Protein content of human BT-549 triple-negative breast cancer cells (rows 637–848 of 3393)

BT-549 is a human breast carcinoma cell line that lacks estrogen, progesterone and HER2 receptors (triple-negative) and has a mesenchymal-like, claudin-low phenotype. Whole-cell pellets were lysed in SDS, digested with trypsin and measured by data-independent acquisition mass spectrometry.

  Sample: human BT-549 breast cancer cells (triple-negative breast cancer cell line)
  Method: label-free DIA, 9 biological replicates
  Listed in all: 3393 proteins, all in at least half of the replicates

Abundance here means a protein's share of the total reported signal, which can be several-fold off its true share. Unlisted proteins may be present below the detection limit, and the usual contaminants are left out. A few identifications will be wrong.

CNP (2',3'-cyclic-nucleotide 3'-phosphodiesterase): 0.027%; VAPB (Vesicle-associated membrane protein-associated protein B/C): 0.027%; PSMC3 (26S proteasome regulatory subunit 6A): 0.027%; RBM25 (RNA-binding protein 25): 0.027%; CYB5R3 (NADH-cytochrome b5 reductase 3): 0.027%; AKR1B1 (Aldo-keto reductase family 1 member B1): 0.026%; LRRC47 (Leucine-rich repeat-containing protein 47): 0.026%; SDF4 (45 kDa calcium-binding protein): 0.026%; AK4 (Adenylate kinase 4, mitochondrial): 0.026%; OLA1 (Obg-like ATPase 1): 0.026%; DDX21 (Nucleolar RNA helicase 2): 0.026%; STOML2 (Stomatin-like protein 2, mitochondrial): 0.026%; CAT (Catalase): 0.026%.
CTSD (Cathepsin D): 0.026%; NIBAN2 (Protein Niban 2): 0.026%; BZW2 (eIF5-mimic protein 1): 0.026%; HPRT1 (Hypoxanthine-guanine phosphoribosyltransferase): 0.026%; SGTA (Small glutamine-rich tetratricopeptide repeat-containing protein alpha): 0.026%; PSIP1 (PC4 and SFRS1-interacting protein): 0.026%; DYNC1I2 (Cytoplasmic dynein 1 intermediate chain 2): 0.026%; RBM12 (RNA-binding protein 12): 0.026%; HMGB3 (High mobility group protein B3): 0.026%; UBE2I (SUMO-conjugating enzyme UBC9): 0.026%; TICAM2 (TIR domain-containing adapter molecule 2): 0.026%; COX5A (Cytochrome c oxidase subunit 5A, mitochondrial): 0.026%; POLD1 (DNA polymerase delta catalytic subunit): 0.026%.
LASP1 (LIM and SH3 domain protein 1): 0.026%; DYNC1H1 (Cytoplasmic dynein 1 heavy chain 1): 0.026%; YTHDF2 (YTH domain-containing family protein 2): 0.026%; HNRNPDL (Heterogeneous nuclear ribonucleoprotein D-like): 0.025%; DDX3X (ATP-dependent RNA helicase DDX3X): 0.025%; SSRP1 (FACT complex subunit SSRP1): 0.025%; H1-0 (Histone H1.0): 0.025%; ZYX (Zyxin): 0.025%; RAD23B (UV excision repair protein RAD23 homolog B): 0.025%; TPT1 (Translationally-controlled tumor protein): 0.025%; SCD (Stearoyl-CoA desaturase): 0.025%; AHNAK2 (Protein AHNAK2): 0.025%; CSNK2A1 (Casein kinase II subunit alpha): 0.025%.
DFFA (DNA fragmentation factor subunit alpha): 0.025%; FSCN1 (Fascin): 0.025%; PSMC1 (26S proteasome regulatory subunit 4): 0.025%; EPRS1 (Bifunctional glutamate/proline--tRNA ligase): 0.025%; GBA1 (Lysosomal acid glucosylceramidase): 0.025%; PBK (Lymphokine-activated killer T-cell-originated protein kinase): 0.025%; CTNNB1 (Catenin beta-1): 0.025%; SDHA (Succinate dehydrogenase [ubiquinone] flavoprotein subunit, mitochondrial): 0.025%; P4HA2 (Prolyl 4-hydroxylase subunit alpha-2): 0.025%; COA6 (Cytochrome c oxidase assembly factor 6 homolog): 0.025%; UTRN (Utrophin): 0.025%; RAB32 (Ras-related protein Rab-32): 0.025%; IARS1 (Isoleucine--tRNA ligase, cytoplasmic): 0.025%.
APEH (Acylamino-acid-releasing enzyme): 0.025%; FKBP9 (Peptidyl-prolyl cis-trans isomerase FKBP9): 0.025%; AARS1 (Alanine--tRNA ligase, cytoplasmic): 0.024%; UQCRC1 (Cytochrome b-c1 complex subunit 1, mitochondrial): 0.024%; RANGAP1 (Ran GTPase-activating protein 1): 0.024%; TXNL1 (Thioredoxin-like protein 1): 0.024%; TMED10 (Transmembrane emp24 domain-containing protein 10): 0.024%; ELAVL1 (ELAV-like protein 1): 0.024%; DDAH2 (Putative hydrolase DDAH2): 0.024%; MTPN (Myotrophin): 0.024%; KHSRP (Far upstream element-binding protein 2): 0.024%; COPB2 (Coatomer subunit beta'): 0.024%; C4A/C4B (Complement C4-A): 0.024%.
CTTN (Src substrate cortactin): 0.024%; UBE2L3 (Ubiquitin-conjugating enzyme E2 L3): 0.024%; ATP5F1C (ATP synthase F(1) complex subunit gamma, mitochondrial): 0.024%; MTHFD1 (C-1-tetrahydrofolate synthase, cytoplasmic): 0.024%; FHL1 (Four and a half LIM domains protein 1): 0.024%; SNRPF (Small nuclear ribonucleoprotein F): 0.024%; RPS23 (Small ribosomal subunit protein uS12): 0.024%; GART (Trifunctional purine biosynthetic protein adenosine-3): 0.024%; TALDO1 (Transaldolase): 0.024%; CAMK2D (Calcium/calmodulin-dependent protein kinase type II subunit delta): 0.024%; MANF (Mesencephalic astrocyte-derived neurotrophic factor): 0.024%; ATP5PB (ATP synthase peripheral stalk subunit b, mitochondrial): 0.024%; SNX5 (Sorting nexin-5): 0.024%.
HMOX2 (Heme oxygenase 2): 0.024%; UQCRFS1 (Cytochrome b-c1 complex subunit Rieske, mitochondrial): 0.024%; USP5 (Ubiquitin carboxyl-terminal hydrolase 5): 0.023%; NAA15 (N-alpha-acetyltransferase 15, NatA auxiliary subunit): 0.023%; SNRNP70 (U1 small nuclear ribonucleoprotein 70 kDa): 0.023%; SNX3 (Sorting nexin-3): 0.023%; ESD (S-formylglutathione hydrolase): 0.023%; PSME3 (Proteasome activator complex subunit 3): 0.023%; SNU13 (NHP2-like protein 1): 0.023%; UBL4A (Ubiquitin-like protein 4A): 0.023%; PFDN2 (Prefoldin subunit 2): 0.023%; CACYBP (Calcyclin-binding protein): 0.023%; PSMB7 (Proteasome subunit beta type-7): 0.023%.
STRAP (Serine-threonine kinase receptor-associated protein): 0.023%; PSMC2 (26S proteasome regulatory subunit 7): 0.023%; HSD17B10 (3-hydroxyacyl-CoA dehydrogenase type-2): 0.023%; SNRPA (U1 small nuclear ribonucleoprotein A): 0.023%; GJA1 (Gap junction alpha-1 protein): 0.023%; ALDH9A1 (4-trimethylaminobutyraldehyde dehydrogenase): 0.023%; MID1 (E3 ubiquitin-protein ligase Midline-1): 0.023%; CFL2 (Cofilin-2): 0.023%; PSMD2 (26S proteasome non-ATPase regulatory subunit 2): 0.023%; PPA1 (Inorganic pyrophosphatase): 0.023%; TTC1 (Tetratricopeptide repeat protein 1): 0.023%; CBX3 (Chromobox protein homolog 3): 0.023%; WARS1 (Tryptophan--tRNA ligase, cytoplasmic): 0.023%.
ERH (Enhancer of rudimentary homolog): 0.023%; FAM50A (Protein FAM50A): 0.023%; ARF5 (ADP-ribosylation factor 5): 0.023%; ARPC2 (Actin-related protein 2/3 complex subunit 2): 0.023%; HNRNPUL2 (Heterogeneous nuclear ribonucleoprotein U-like protein 2): 0.023%; VMA21 (Vacuolar ATPase assembly integral membrane protein VMA21): 0.023%; ACTR1A (Alpha-centractin): 0.022%; PPP2R2A (Serine/threonine-protein phosphatase 2A 55 kDa regulatory subunit B alpha isoform): 0.022%; PSMB5 (Proteasome subunit beta type-5): 0.022%; PA2G4 (Proliferation-associated protein 2G4): 0.022%; LMAN1 (Protein ERGIC-53): 0.022%; COX6C (Cytochrome c oxidase subunit 6C): 0.022%; AP2M1 (AP-2 complex subunit mu): 0.022%.
FNDC3B (Fibronectin type III domain-containing protein 3B): 0.022%; ABCF2 (ATP-binding cassette sub-family F member 2): 0.022%; USO1 (General vesicular transport factor p115): 0.022%; ETFB (Electron transfer flavoprotein subunit beta): 0.022%; BOLA2 (BolA-like protein 2): 0.022%; CYC1 (Cytochrome c1, heme protein, mitochondrial): 0.022%; HEATR1 (HEAT repeat-containing protein 1): 0.022%; EIF5 (Eukaryotic translation initiation factor 5): 0.022%; SF3B1 (Splicing factor 3B subunit 1): 0.022%; ALYREF (THO complex subunit 4): 0.022%; FXR1 (RNA-binding protein FXR1): 0.022%; SRRM2 (Serine/arginine repetitive matrix protein 2): 0.022%; ERGIC3 (Endoplasmic reticulum-Golgi intermediate compartment protein 3): 0.022%.
API5 (Apoptosis inhibitor 5): 0.022%; PSMA6 (Proteasome subunit alpha type-6): 0.021%; SLC35B2 (Adenosine 3'-phospho 5'-phosphosulfate transporter 1): 0.021%; PSMA3 (Proteasome subunit alpha type-3): 0.021%; GLOD4 (Glyoxalase domain-containing protein 4): 0.021%; SKP1 (S-phase kinase-associated protein 1): 0.021%; PAFAH1B1 (Platelet-activating factor acetylhydrolase IB subunit beta): 0.021%; TMX3 (Protein disulfide-isomerase TMX3): 0.021%; SEPTIN7 (Septin-7): 0.021%; ADAR (Double-stranded RNA-specific adenosine deaminase): 0.021%; SRM (Spermidine synthase): 0.021%; ARHGAP17 (Rho GTPase-activating protein 17): 0.021%; SRP9 (Signal recognition particle 9 kDa protein): 0.021%.
PSMD13 (26S proteasome non-ATPase regulatory subunit 13): 0.021%; PRKACA (cAMP-dependent protein kinase catalytic subunit alpha): 0.021%; UBE2M (NEDD8-conjugating enzyme Ubc12): 0.021%; GNPDA1 (Glucosamine-6-phosphate deaminase 1): 0.021%; RTN3 (Reticulon-3): 0.021%; GYG1 (Glycogenin-1): 0.021%; DCTN4 (Dynactin subunit 4): 0.021%; FTL (Ferritin light chain): 0.021%; PSMD5 (26S proteasome non-ATPase regulatory subunit 5): 0.021%; HK2 (Hexokinase-2): 0.021%; ISYNA1 (Inositol-3-phosphate synthase 1): 0.021%; PCBD1 (Pterin-4-alpha-carbinolamine dehydratase): 0.021%; TCEA1 (Transcription elongation factor A protein 1): 0.021%.
VARS1 (Valine--tRNA ligase): 0.021%; MTHFD2 (Bifunctional methylenetetrahydrofolate dehydrogenase/cyclohydrolase, mitochondrial): 0.021%; UGGT1 (UDP-glucose:glycoprotein glucosyltransferase 1): 0.021%; UCHL1 (Ubiquitin carboxyl-terminal hydrolase isozyme L1): 0.021%; PGRMC2 (Membrane-associated progesterone receptor component 2): 0.021%; IRF3 (Interferon regulatory factor 3): 0.02%; SEPTIN2 (Septin-2): 0.02%; NNT (NAD(P) transhydrogenase, mitochondrial): 0.02%; EIF3G (Eukaryotic translation initiation factor 3 subunit G): 0.02%; SNF8 (Vacuolar-sorting protein SNF8): 0.02%; ARL6IP5 (PRA1 family protein 3): 0.02%; ATP5MG (ATP synthase F(0) complex subunit g, mitochondrial): 0.02%; BZW1 (eIF5-mimic protein 2): 0.02%.
TIMM13 (Mitochondrial import inner membrane translocase subunit Tim13): 0.02%; CHMP4B (Charged multivesicular body protein 4b): 0.02%; IGF2BP3 (Insulin-like growth factor 2 mRNA-binding protein 3): 0.02%; TRA2B (Transformer-2 protein homolog beta): 0.02%; RTCB (RNA-splicing ligase RtcB homolog): 0.02%; AAAS (Aladin): 0.02%; PDCD5 (Programmed cell death protein 5): 0.02%; ACADVL (Very long-chain specific acyl-CoA dehydrogenase, mitochondrial): 0.02%; ARCN1 (Coatomer subunit delta): 0.02%; TPD52L2 (Tumor protein D54): 0.02%; ACOT7 (Cytosolic acyl coenzyme A thioester hydrolase): 0.02%; ATP5PD (ATP synthase peripheral stalk subunit d, mitochondrial): 0.02%; PMVK (Phosphomevalonate kinase): 0.02%.
PSMC5 (26S proteasome regulatory subunit 8): 0.02%; HDLBP (Vigilin): 0.02%; CDKN2A (Cyclin-dependent kinase inhibitor 2A): 0.02%; NUDT5 (ADP-sugar pyrophosphatase): 0.019%; ATP1B3 (Sodium/potassium-transporting ATPase subunit beta-3): 0.019%; PRPF8 (Pre-mRNA-processing-splicing factor 8): 0.019%; APRT (Adenine phosphoribosyltransferase): 0.019%; ILF2 (Interleukin enhancer-binding factor 2): 0.019%; RNH1 (Ribonuclease inhibitor): 0.019%; CD47 (Leukocyte surface antigen CD47): 0.019%; COPG1 (Coatomer subunit gamma-1): 0.019%; TCERG1 (Transcription elongation regulator 1): 0.019%; UQCRH (Cytochrome b-c1 complex subunit 6, mitochondrial): 0.019%.
HADH (Hydroxyacyl-coenzyme A dehydrogenase, mitochondrial): 0.019%; USP14 (Ubiquitin carboxyl-terminal hydrolase 14): 0.019%; SF3B2 (Splicing factor 3B subunit 2): 0.019%; TMA7 (Translation machinery-associated protein 7): 0.019%; POLR2E (DNA-directed RNA polymerases I, II, and III subunit RPABC1): 0.019%; GPX1 (Glutathione peroxidase 1): 0.019%; ATP5ME (ATP synthase F(0) complex subunit e, mitochondrial): 0.019%; PFDN5 (Prefoldin subunit 5): 0.019%; EIF3H (Eukaryotic translation initiation factor 3 subunit H): 0.019%; MYO1B (Unconventional myosin-Ib): 0.019%; HADHA (Trifunctional enzyme subunit alpha, mitochondrial): 0.019%; RRP1 (Ribosomal RNA processing protein 1 homolog A): 0.019%; GPX4 (Phospholipid hydroperoxide glutathione peroxidase GPX4): 0.019%.
DECR1 (2,4-dienoyl-CoA reductase [(3E)-enoyl-CoA-producing], mitochondrial): 0.019%; TOMM20 (Mitochondrial import receptor subunit TOM20 homolog): 0.019%; PITPNB (Phosphatidylinositol transfer protein beta isoform): 0.019%; MCM6 (DNA replication licensing factor MCM6): 0.019%.